== LOC100499929, Cytochrome c domain-containing protein in Glycine max [C6SYA8] ==

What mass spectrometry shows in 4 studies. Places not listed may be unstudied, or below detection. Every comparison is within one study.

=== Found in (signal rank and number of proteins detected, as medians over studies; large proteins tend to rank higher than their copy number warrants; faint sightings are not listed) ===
• leaf: #1600 of 7200 (1 study)
• radicle: #1400 of 3100 (1 study)
• root: #2200 of 5500 (1 study)
• seed: #2400 of 3500 (1 study)